# prfC (Peptide chain release factor 3) in Francisella tularensis [A0Q892]

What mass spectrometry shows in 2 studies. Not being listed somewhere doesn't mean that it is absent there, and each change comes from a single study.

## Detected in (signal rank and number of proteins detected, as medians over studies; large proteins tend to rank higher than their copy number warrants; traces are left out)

* cultured cells; #520 of 1300 (1 study)

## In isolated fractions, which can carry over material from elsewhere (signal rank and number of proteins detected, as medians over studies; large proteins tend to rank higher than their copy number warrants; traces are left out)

* cultured cells, membranes; #300 of 1100 (1 study)

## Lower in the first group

* membrane-enriched fraction of Francisella tularensis subsp. novicida U112 cultures | lpxD1 null mutant vs wild type, both at 18 °C | 1.9x (n=3)
* membrane-enriched fraction of Francisella tularensis subsp. novicida U112 cultures | lpxD1 null mutant vs wild type, both at 21 °C | 2.2x (n=3)
* membrane-enriched fraction of Francisella tularensis subsp. novicida U112 cultures | lpxD1 null mutant vs wild type, both at 25 °C | 2.1x (n=3)